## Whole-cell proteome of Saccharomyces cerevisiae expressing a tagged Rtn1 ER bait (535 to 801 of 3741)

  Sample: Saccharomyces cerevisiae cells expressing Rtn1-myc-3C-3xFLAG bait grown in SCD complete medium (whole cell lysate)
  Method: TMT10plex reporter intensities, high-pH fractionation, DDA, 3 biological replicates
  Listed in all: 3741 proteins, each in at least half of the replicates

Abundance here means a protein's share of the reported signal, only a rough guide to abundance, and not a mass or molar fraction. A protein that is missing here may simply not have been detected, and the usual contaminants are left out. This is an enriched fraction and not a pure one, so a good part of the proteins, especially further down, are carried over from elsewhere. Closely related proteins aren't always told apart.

Nucleolar pre-ribosomal-associated protein 1 (URB1): 0.048%; GTP-binding protein YPT1 (YPT1): 0.048%; Protein transport protein SEC23 (SEC23): 0.048%; Dimethyladenosine transferase (DIM1): 0.048%; Eukaryotic translation initiation factor 4E (CDC33): 0.048%; Periodic tryptophan protein 2 (PWP2): 0.048%; Transcription elongation factor S-II (DST1): 0.048%; Protein GLC8 (GLC8): 0.048%; 5-oxoprolinase (OXP1): 0.047%; DNA replication licensing factor MCM4 (MCM4): 0.047%; ATP-dependent RNA helicase DBP3 (DBP3): 0.047%; Uracil phosphoribosyltransferase (FUR1): 0.047%; ATP-dependent bile acid permease (YBT1): 0.047%; Golgin IMH1 (IMH1): 0.047%; Uncharacterized protein YLR257W (YLR257W): 0.047%; Endoplasmic reticulum transmembrane helix translocase (SPF1): 0.047%; Proteasome subunit alpha type-4 (PRE6): 0.047%; ADP-ribosylation factor GTPase-activating protein GCS1 (GCS1): 0.047%; Nucleoporin POM152 (POM152): 0.047%; Vacuolar protein sorting-associated protein 17 (VPS17): 0.047%; Hsp90 co-chaperone HCH1 (HCH1): 0.047%; 5'-3' exoribonuclease 2 (RAT1): 0.047%; Reduced viability upon starvation protein 161 (RVS161): 0.047%; E4 ubiquitin-protein ligase UFD2 (UFD2): 0.047%; Protein SLA2 (SLA2): 0.047%; Pyruvate carboxylase 1 (PYC1): 0.047%.
Ubiquitin carboxyl-terminal hydrolase 3 (UBP3): 0.046%; Tubulin-specific chaperone A (RBL2): 0.046%; U3 small nucleolar RNA-associated protein 20 (UTP20): 0.046%; S-adenosylmethionine synthase 2 (SAM2): 0.046%; Large ribosomal subunit protein eL38 (RPL38): 0.046%; AP-3 complex subunit beta (APL6): 0.046%; Antiviral helicase SKI2 (SKI2): 0.046%; Large ribosomal subunit protein eL6B (RPL6B): 0.046%; Large ribosomal subunit protein eL27A (RPL27A): 0.046%; Importin subunit beta-3 (PSE1): 0.046%; Phosphoribosylaminoimidazole carboxylase (ADE2): 0.046%; Alcohol dehydrogenase 3, mitochondrial (ADH3): 0.046%; Ubiquitin-binding protein CUE5 (CUE5): 0.046%; Asparagine synthetase [glutamine-hydrolyzing] 2 (ASN2): 0.046%; Tricalbin-3 (TCB3): 0.046%; Suppressor of yeast profilin deletion (SYP1): 0.046%; Heat shock protein 70 homolog LHS1 (LHS1): 0.046%; Oxalate--CoA ligase (PCS60): 0.045%; Nucleolar GTP-binding protein 2 (NOG2): 0.045%; Small ribosomal subunit protein eS12 (RPS12): 0.045%; UV excision repair protein RAD23 (RAD23): 0.045%; Suppressor of kinetochore protein 1 (SKP1): 0.045%; Leucine aminopeptidase 2 (LAP2): 0.045%; Protein transport protein SEC31 (SEC31): 0.045%; Hsp90 co-chaperone AHA1 (AHA1): 0.045%; Small ribosomal subunit protein eS27A (RPS27A): 0.045%.
N-terminal acetyltransferase B complex subunit MDM20 (MDM20): 0.045%; Protein PSP2 (PSP2): 0.045%; ATP-dependent RNA helicase DBP9 (DBP9): 0.045%; Actin-related protein 2/3 complex subunit 5 (ARC15): 0.045%; Plasma membrane ATPase 1 (PMA1): 0.045%; Protein DOA1 (DOA1): 0.045%; Superkiller protein 3 (SKI3): 0.045%; Ubiquitin-ribosomal protein eS31 fusion protein (RPS31): 0.044%; DNA-directed RNA polymerases I, II, and III subunit RPABC1 (RPB5): 0.044%; Replication factor A protein 1 (RFA1): 0.044%; Arginase (CAR1): 0.044%; Spindle pole body component 110 (SPC110): 0.044%; Bromodomain-containing factor 1 (BDF1): 0.044%; Probable ATP-dependent RNA helicase DHR1 (ECM16): 0.044%; Ankyrin repeat-containing protein YAR1 (YAR1): 0.044%; DNA-directed RNA polymerase I subunit RPA49 (RPA49): 0.044%; Adenylyl cyclase-associated protein (SRV2): 0.044%; Phosphoglucomutase 2 (PGM2): 0.044%; Kelch repeat-containing protein 1 (KEL1): 0.043%; Methionine aminopeptidase 1 (MAP1): 0.043%; GPN-loop GTPase 1 (NPA3): 0.043%; NGG1-interacting factor 3 (NIF3): 0.043%; Small ribosomal subunit protein uS15 (RPS13): 0.043%; Isocitrate dehydrogenase [NAD] subunit 1, mitochondrial (IDH1): 0.043%; Vacuolar transporter chaperone 3 complex subunit 3 (VTC3): 0.043%; Inosine-5'-monophosphate dehydrogenase 3 (IMD3): 0.043%.
Polyamine N-acetyltransferase 1 (PAA1): 0.043%; Protein transport protein SEC24 (SEC24): 0.043%; Serine/threonine-protein phosphatase T (PPT1): 0.043%; RuvB-like protein 1 (RVB1): 0.043%; Pyridoxamine 5'-phosphate oxidase (PDX3): 0.043%; Protein CASP (COY1): 0.043%; Chorismate mutase (ARO7): 0.043%; Proteasome subunit alpha type-6 (PRE5): 0.043%; Enhancer of translation termination 1 (ETT1): 0.043%; Prolyl 3,4-dihydroxylase TPA1 (TPA1): 0.043%; 26S proteasome regulatory subunit RPN7 (RPN7): 0.042%; Carboxypeptidase S (CPS1): 0.042%; 25S rRNA (cytosine(2870)-C(5))-methyltransferase (NOP2): 0.042%; Trehalose synthase complex regulatory subunit TSL1 (TSL1): 0.042%; Low specificity L-threonine aldolase (GLY1): 0.042%; Homocysteine S-methyltransferase 2 (SAM4): 0.042%; Peptidyl-prolyl cis-trans isomerase D (CPR5): 0.042%; MYG1 protein YER156C (YER156C): 0.042%; FACT complex subunit POB3 (POB3): 0.042%; U3 small nucleolar RNA-associated protein 12 (DIP2): 0.042%; Mitochondrial inner membrane m-AAA protease component YTA12 (YTA12): 0.041%; Adenine phosphoribosyltransferase 1 (APT1): 0.041%; Cell wall assembly regulator SMI1 (SMI1): 0.041%; DNA-binding protein REB1 (REB1): 0.041%; SAGA complex/NuA4 acetyltransferase complex subunit TRA1 (TRA1): 0.041%; Histone H2A.Z-specific chaperone CHZ1 (CHZ1): 0.041%.
ATP-dependent RNA helicase DBP5 (DBP5): 0.041%; DNA-binding protein RAP1 (RAP1): 0.041%; Eukaryotic translation initiation factor 3 subunit G (TIF35): 0.041%; Phosphoserine aminotransferase (SER1): 0.041%; 1-(5-phosphoribosyl)-5-[(5-phosphoribosylamino)methylideneamino] imidazole-4-carboxamide isomerase (HIS6): 0.041%; Ribosome biogenesis protein ENP2 (ENP2): 0.041%; Essential nuclear protein 1 (ENP1): 0.04%; RNA polymerase-associated protein RTF1 (RTF1): 0.04%; Branched-chain-amino-acid aminotransferase, mitochondrial (BAT1): 0.04%; Exosome complex exonuclease DIS3 (DIS3): 0.04%; Cell division control protein 12 (CDC12): 0.04%; AMP deaminase (AMD1): 0.04%; Protein CAJ1 (CAJ1): 0.04%; Putative Xaa-Pro aminopeptidase FRA1 (FRA1): 0.04%; Ribosome assembly protein 4 (RSA4): 0.04%; T-complex protein 1 subunit zeta (CCT6): 0.04%; Vacuolar transporter chaperone complex subunit 2 (VTC2): 0.039%; Protein MON2 (MON2): 0.039%; Helicase SEN1 (SEN1): 0.039%; Protein BFR2 (BFR2): 0.039%; Nucleolar protein 9 (NOP9): 0.039%; Mitochondrial import inner membrane translocase subunit TIM44 (TIM44): 0.039%; Nuclear GTP-binding protein NUG1 (NUG1): 0.039%; Carbamoyl phosphate synthase arginine-specific small chain (CPA1): 0.039%; Nuclear and cytoplasmic polyadenylated RNA-binding protein PUB1 (PUB1): 0.039%; A-factor-processing enzyme (STE23): 0.039%.
Protein BNI1 (BNI1): 0.039%; Ribose-phosphate pyrophosphokinase 3 (PRS3): 0.039%; Serine/threonine-protein kinase PTK2/STK2 (PTK2): 0.039%; EST/SMG-like protein 2 (ESL2): 0.039%; Glycerol-3-phosphate dehydrogenase [NAD(+)] 2, mitochondrial (GPD2): 0.039%; PAB1-binding protein 1 (PBP1): 0.039%; Nucleoporin NUP1 (NUP1): 0.039%; Methylthioribose-1-phosphate isomerase (MRI1): 0.039%; F-actin-capping protein subunit beta (CAP2): 0.039%; Small ribosomal subunit protein uS14A (RPS29A): 0.039%; Cruciform DNA-recognizing protein 1 (CRP1): 0.039%; Ran-specific GTPase-activating protein 1 (YRB1): 0.039%; Protein transport protein SEC13 (SEC13): 0.039%; Nicotinate-nucleotide pyrophosphorylase [carboxylating] (BNA6): 0.038%; Diphosphomevalonate decarboxylase (MVD1): 0.038%; Benzil reductase ((S)-benzoin forming) IRC24 (IRC24): 0.038%; Co-chaperone protein SBA1 (SBA1): 0.038%; 4-nitrophenylphosphatase (PHO13): 0.038%; Exocyst complex component SEC3 (SEC3): 0.038%; Urea amidolyase (DUR1,2): 0.038%; V-type proton ATPase subunit D (VMA8): 0.038%; Vacuolar transporter chaperone complex subunit 4 (VTC4): 0.038%; Protein PET10 (PET10): 0.038%; Alpha,alpha-trehalose-phosphate synthase [UDP-forming] 56 kDa subunit (TPS1): 0.038%; Cytosolic neutral trehalase (NTH1): 0.038%; Cell wall mannoprotein CIS3 (CIS3): 0.038%.
Vacuolar protein 8 (VAC8): 0.038%; Actin-related protein 3 (ARP3): 0.038%; Vacuolar import and degradation protein 27 (VID27): 0.038%; Cell division control protein 10 (CDC10): 0.038%; mRNA-capping enzyme subunit beta (CET1): 0.038%; Mitochondrial outer membrane protein OM45 (OM45): 0.038%; Saccharolysin (PRD1): 0.038%; 2-dehydropantoate 2-reductase (PAN5): 0.038%; DNA-directed RNA polymerases I, II, and III subunit RPABC3 (RPB8): 0.037%; THO complex subunit 2 (THO2): 0.037%; Peroxisomal membrane protein import receptor PEX19 (PEX19): 0.037%; rDNA transcriptional regulator POL5 (POL5): 0.037%; Isocitrate dehydrogenase [NAD] subunit 2, mitochondrial (IDH2): 0.037%; Proteasome subunit beta type-1 (PRE3): 0.037%; Cytosine deaminase (FCY1): 0.037%; tRNA (adenine(58)-N(1))-methyltransferase non-catalytic subunit TRM6 (GCD10): 0.037%; U3 small nucleolar RNA-associated protein 14 (UTP14): 0.037%; Nucleoporin NUP157 (NUP157): 0.037%; Protein HRI1 (HRI1): 0.037%; E3 ubiquitin-protein ligase listerin (RKR1): 0.037%; Transcription factor SPN1 (SPN1): 0.037%; Ribosome biogenesis protein BMS1 (BMS1): 0.037%; Glutamate decarboxylase (GAD1): 0.037%; Myosin-5 (MYO5): 0.037%; Probable dipeptidyl peptidase 3 (YOL057W): 0.037%; Nucleolar GTP-binding protein 1 (NOG1): 0.037%.
ATP-dependent RNA helicase MSS116, mitochondrial (MSS116): 0.037%; ATP-dependent rRNA helicase RRP3 (RRP3): 0.036%; DNA mismatch repair protein MSH2 (MSH2): 0.036%; Histone H1 (HHO1): 0.036%; mRNA-binding protein PUF3 (PUF3): 0.036%; General negative regulator of transcription subunit 3 (NOT3): 0.036%; Actin cytoskeleton-regulatory complex protein SLA1 (SLA1): 0.036%; NET1-associated nuclear protein 1 (NAN1): 0.036%; Pre-mRNA-splicing helicase BRR2 (BRR2): 0.036%; NADPH--cytochrome P450 reductase (NCP1): 0.036%; Elongator complex protein 2 (ELP2): 0.036%; Ran-specific GTPase-activating protein 2 (YRB2): 0.036%; Translation initiation factor eIF2B subunit epsilon (GCD6): 0.036%; Putative ATP-dependent RNA helicase ECM32 (ECM32): 0.036%; Nucleoporin NUP60 (NUP60): 0.036%; Elongation factor G, mitochondrial (MEF1): 0.036%; Histone H4 (HHF1): 0.036%; Nucleolar complex protein 14 (NOP14): 0.036%; Ribosome biogenesis protein YTM1 (YTM1): 0.036%; ATP-dependent (S)-NAD(P)H-hydrate dehydratase (NNR2): 0.036%; Prohibitin-1 (PHB1): 0.035%; Actin-related protein 5 (ARP5): 0.035%; IML2-like protein YKR018C (YKR018C): 0.035%; Protein phosphatase 2C homolog 2 (PTC2): 0.035%; Protein BMH2 (BMH2): 0.035%; Vacuolar aminopeptidase 1 (APE1): 0.035%.
Small ribosomal subunit protein eS7A (RPS7A): 0.035%; Ubiquitin-activating enzyme E1-like (UBA2): 0.035%; Mitochondrial import receptor subunit TOM40 (TOM40): 0.035%; Putative ATP-dependent RNA helicase YLR419W (YLR419W): 0.035%; ARS-binding factor 1 (ABF1): 0.035%; ATP-dependent RNA helicase HCA4 (HCA4): 0.035%; Phosphatidylinositol transfer protein PDR16 (PDR16): 0.035%; Resistance to glucose repression protein 1 (REG1): 0.035%; Probable family 17 glucosidase SCW4 (SCW4): 0.035%; Phosphatidylinositol transfer protein CSR1 (CSR1): 0.034%; Serine/threonine-protein kinase BUR1 (SGV1): 0.034%; Serine/threonine-protein kinase AKL1 (AKL1): 0.034%; Chromatin structure-remodeling complex subunit RSC9 (RSC9): 0.034%; Tricalbin-1 (TCB1): 0.034%; Vacuolar protein sorting-associated protein 45 (VPS45): 0.034%; Small ribosomal subunit protein mS29 (RSM23): 0.034%; U3 small nucleolar RNA-associated protein 15 (UTP15): 0.034%; 6-phosphogluconolactonase 3 (SOL3): 0.034%; Pumilio homology domain family member 6 (PUF6): 0.034%; Protein kinase MCK1 (MCK1): 0.034%; Cytoplasmic 60S subunit biogenesis factor REH1 (REH1): 0.034%; 3,4-dihydroxy-2-butanone 4-phosphate synthase (RIB3): 0.034%; Outer spore wall assembly protein SHE10 (SHE10): 0.034%; Serine/threonine-protein phosphatase 2A 56 kDa regulatory subunit delta isoform (RTS1): 0.034%; Dihydrolipoyllysine-residue succinyltransferase component of 2-oxoglutarate dehydrogenase complex, mitochondrial (KGD2): 0.034%; Mitochondrial escape protein 2 (YME2): 0.034%.
High-affinity glutamine permease (GNP1): 0.034%; Proteasome activator BLM10 (BLM10): 0.034%; Glycerol-3-phosphate dehydrogenase, mitochondrial (GUT2): 0.034%; CTP synthase 2 (URA8): 0.034%; ADP-ribose pyrophosphatase (YSA1): 0.034%; Proteasome subunit beta type-5 (PRE2): 0.033%; Protein-lysine N-methyltransferase EFM5 (EFM5): 0.033%; Protein STU2 (STU2): 0.033%; NAD-dependent malic enzyme, mitochondrial (MAE1): 0.033%; Ornithine aminotransferase (CAR2): 0.033%; DNA-directed RNA polymerase III subunit RPC4 (RPC53): 0.033%; Small ribosomal subunit protein eS1A (RPS1A): 0.033%; DNA replication licensing factor MCM6 (MCM6): 0.033%; Uncharacterized protein YMR315W (YMR315W): 0.033%; Protein HGH1 (HGH1): 0.033%; Elongation factor Tu, mitochondrial (TUF1): 0.033%; Exosome complex exonuclease RRP6 (RRP6): 0.033%; Tubulin beta chain (TUB2): 0.033%; Glucosidase 2 subunit beta (GTB1): 0.033%; Seventh homolog of septin 1 (SHS1): 0.033%; Oxysterol-binding protein homolog 1 (SWH1): 0.033%; Epsin-2 (ENT2): 0.033%; Adenylate cyclase (CYR1): 0.033%; Adenylyl-sulfate kinase (MET14): 0.033%; Nucleoporin NUP145 (NUP145): 0.033%; Large ribosomal subunit protein eL6A (RPL6A): 0.033%.
NifU-like protein, mitochondrial (NFU1): 0.033%; Casein kinase II subunit alpha' (CKA2): 0.033%; Translation machinery-associated protein 46 (TMA46): 0.033%; Uncharacterized protein YNL108C (YNL108C): 0.033%; Ras-like protein 1 (RAS1): 0.033%; Protein arginine N-methyltransferase 1 (HMT1): 0.033%; Bud site selection protein 3 (BUD3): 0.032%.